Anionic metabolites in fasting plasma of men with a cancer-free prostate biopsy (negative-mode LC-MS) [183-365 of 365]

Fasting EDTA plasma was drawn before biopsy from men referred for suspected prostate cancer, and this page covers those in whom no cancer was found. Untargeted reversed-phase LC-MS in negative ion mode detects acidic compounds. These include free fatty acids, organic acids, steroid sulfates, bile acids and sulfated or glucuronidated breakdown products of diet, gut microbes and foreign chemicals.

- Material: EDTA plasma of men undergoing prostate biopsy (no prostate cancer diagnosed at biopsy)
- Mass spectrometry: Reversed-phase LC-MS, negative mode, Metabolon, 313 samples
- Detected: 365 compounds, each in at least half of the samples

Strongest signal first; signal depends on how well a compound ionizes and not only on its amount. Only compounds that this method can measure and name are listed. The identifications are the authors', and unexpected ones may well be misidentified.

rank,compound,detected in
183,Docosanedioic acid,313/313
184,2-Hydroxy-3-methylvaleric acid,313/313
185,Dodecanedioic acid,313/313
186,21-Hydroxypregnenolone disulfate,312/313
187,"5alpha-Pregnane-3beta,20alpha-diol disulfate",312/313
188,2-Furoylglycine,231/313
189,Androstanediol monosulfate,239/313
190,FA 10:1,302/313
191,2-Hydroxyisocaproic acid,312/313
192,Dopamine 3-O-sulfate,313/313
193,FA 16:1;DC (tentative),313/313
194,Isoursodeoxycholic acid,311/313
195,3-Hydroxy-2-methylpyridine sulfate,257/313
196,Levulinic acid,248/313
197,Cholic acid,241/313
198,6-Oxopiperidine-2-carboxylic acid,313/313
199,2-Hydroxyoctanoic acid,313/313
200,gamma-CEHC,304/313
201,"trans-3,4-Methyleneheptanoic acid",277/313
202,N-Acetyltaurine,312/313
203,3-Phenylpropanoic acid,244/313
204,3-(3-Hydroxyphenyl)propionic acid,231/313
205,"2,3-Dihydroxy-2-methylbutyric acid",296/313
206,N-Palmitoylglycine,313/313
207,N-Palmitoylserine,247/313
208,Androsterone glucuronide,264/313
209,LPG 18:1 (tentative),206/313
210,Dibutyl sulfosuccinate,313/313
211,Isoleucylglycine,171/313
212,Cinnamoylglycine,263/313
213,Succinimide,266/313
214,Umbelliferone sulfate,289/313
215,LPI 16:0,295/313
216,Metabolonic lactone sulfate,311/313
217,N-Lactoylphenylalanine,313/313
218,S-Methylcysteine,313/313
219,"9,10-DiHOME",284/313
220,Eugenol sulfate,286/313
221,4-Acetylcatechol sulfate,287/313
222,Thyroxine,313/313
223,6-Bromotryptophan,313/313
224,N-Lactoylvaline,310/313
225,N6-Acetyllysine,313/313
226,N-Acetylphenylalanine,313/313
227,Taurocholic acid,292/313
228,Ferulic acid 4-sulfate,271/313
229,Tetradecadienedioic acid (tentative),274/313
230,Etiocholanolone glucuronide,305/313
231,Tetrahydrocortisol glucuronide,309/313
232,Vanillylmandelic acid,309/313
233,3-Ethylcatechol sulfate,262/313
234,"12,13-DiHOME",291/313
235,2-Hydroxylauric acid,244/313
236,11beta-Hydroxyandrosterone glucuronide,274/313
237,Deoxycholic acid glucuronide,292/313
238,FA 12:1;DC (tentative),306/313
239,4-Chlorobenzoic acid,312/313
240,Azelaic acid,288/313
241,Taurodeoxycholic acid 3-sulfate,292/313
242,LPC 16:1 (tentative),222/313
243,Cortisone,311/313
244,LPG 18:2 (tentative),308/313
245,Fucitol,270/313
246,N-Acetyl-beta-alanine,300/313
247,Valeric acid,202/313
248,Glycolithocholic acid,209/313
249,MG 20:4,225/313
250,p-Cresol glucuronide (tentative),251/313
251,Taurochenodeoxycholic acid 3-sulfate,294/313
252,"1,3-Dimethyluric acid",256/313
253,"5alpha-Androstane-3alpha,17beta-diol monosulfate",263/313
254,N-Acetylvaline,313/313
255,C-Glycosyltryptophan,313/313
256,"5alpha-Androstane-3beta,17alpha-diol disulfate",279/313
257,2-Acetamidophenol sulfate,263/313
258,4-Hydroxyphenylacetic acid,286/313
259,Methyl glucopyranoside,258/313
260,o-Cresol sulfate,290/313
261,"1,3,7-Trimethyluric acid",252/313
262,Lithocholic acid sulfate,270/313
263,Phenylpyruvic acid,299/313
264,2-Methoxyhydroquinone sulfate,253/313
265,Hexanoylglutamine,302/313
266,Triclosan sulfate,200/313
267,Ethylparaben sulfate,247/313
268,Ursodeoxycholic acid,250/313
269,Sebacic acid,307/313
270,2-Naphthol sulfate,307/313
271,"cis-3,4-Methyleneheptanoylglycine",308/313
272,Glycoursodeoxycholic acid sulfate,165/313
273,2'-Deoxyuridine,312/313
274,1-Methylhistidine,301/313
275,N-Acetyltryptophan,313/313
276,"5alpha-Androstane-3alpha,17beta-diol disulfate",248/313
277,"5alpha-Pregnane-3beta,20beta-diol monosulfate",297/313
278,Vanilloylglycine,283/313
279,Linoleoyl ethanolamide,281/313
280,3-Acetylphenol sulfate,275/313
281,N-Oleoylserine,295/313
282,Isovalerylglycine,267/313
283,N-Acetylcitrulline,286/313
284,2-Aminooctanoic acid,312/313
285,LPG 16:0 (tentative),287/313
286,N-Acetylleucine,302/313
287,Pyrraline,278/313
288,Cortolone glucuronide,309/313
289,4-Acetylphenol sulfate,294/313
290,Pregnanediol-3-glucuronide,299/313
291,N-Acetylalliin,241/313
292,4-Methoxyphenol sulfate,255/313
293,Picolinoylglycine,311/313
294,Deoxycholic acid 12-sulfate (tentative),246/313
295,N-Acetylglutamine,262/313
296,2-Hydroxysebacic acid,299/313
297,Propyl 4-hydroxybenzoate sulfate,185/313
298,"5alpha-Pregnane-3beta,20alpha-diol monosulfate",274/313
299,Dopamine 4-sulfate,226/313
300,Hydroquinone sulfate,293/313
301,N4-Acetylcytidine,303/313
302,N-Acetyltyrosine,275/313
303,N-Oleoyltaurine,223/313
304,2-Aminoadipic acid,214/313
305,Hyocholic acid or Gamma-muricholic acid,270/313
306,Ethyl glucuronide,186/313
307,Glycohyocholic acid,274/313
308,"5alpha-Androstan-3alpha,17alpha-diol monosulfate",265/313
309,beta-Citrylglutamic acid,312/313
310,gamma-Glutamyltyrosine,307/313
311,3-Hydroxydodecanedioic acid (tentative),285/313
312,Isobutyrylglycine,197/313
313,"5alpha-Androstane-3beta,17beta-diol monosulfate",260/313
314,4-Hydroxycoumarin,229/313
315,N-Formylphenylalanine,282/313
316,N-Lactoyl leucine,308/313
317,3-Hydroxysebacic acid,247/313
318,Vanillactic acid,279/313
319,4-Methylguaiacol sulfate,259/313
320,"N2,N5-Diacetylornithine",294/313
321,N-Lactoyl isoleucine,303/313
322,3-Indoleglyoxylic acid,290/313
323,2-Methoxyresorcinol sulfate,210/313
324,Glycomuricholic acid (tentative),242/313
325,N-Stearoyltaurine,282/313
326,11beta-Hydroxyetiocholanolone glucuronide (tentative),255/313
327,delta-CEHC,269/313
328,Acisoga,232/313
329,4-Hydroxyphenylacetylglutamine,277/313
330,Phenylacetic acid,251/313
331,Saccharin,187/313
332,N6-Carbamoylthreonyladenosine,303/313
333,Pantoic acid,161/313
334,Furaneol sulfate,228/313
335,2-Butenoylglycine,170/313
336,Tyramine O-sulfate,236/313
337,N-Acetyl-3-methylhistidine (tentative),241/313
338,trans-2-Hexenoylglycine,168/313
339,3-Hydroxyhippuric acid sulfate,187/313
340,3-(3-Hydroxyphenyl)propionic acid sulfate,189/313
341,Maltol sulfate,177/313
342,2-Hydroxyphenylacetic acid sulfate,217/313
343,Dihydroferulic acid sulfate,194/313
344,Leukotriene B4,165/313
345,2'-O-Methyluridine,287/313
346,N-Lactoyl tyrosine,229/313
347,Indoleacetylglutamine,213/313
348,Methyl vanillate sulfate,193/313
349,"2,4,6-Trihydroxybenzoic acid",199/313
350,N-Acetylkynurenine,210/313
351,3beta-Hydroxy-5-cholenoic acid,196/313
352,Phenylacetylglutamic acid,195/313
353,Vanillic alcohol sulfate,177/313
354,Hexanoylglycine,158/313
355,Resveratrol sulfate (tentative),165/313
356,3-(3-Amino-3-carboxypropyl)uridine (tentative),239/313
357,"2,3-Diphosphoglyceric acid",190/313
358,4-Methylbenzenesulfonic acid,193/313
359,gamma-CEHC glucuronide (tentative),182/313
360,"2,4-Dimethylphenol sulfate or 2,5-Dimethylphenol sulfate",163/313
361,4-Methylhexanoylglutamine,161/313
362,m-Tyramine sulfate,178/313
363,Inosine,158/313
364,3-Methoxytyramine sulfate,185/313
365,17alpha-Hydroxypregnenolone 3-sulfate,163/313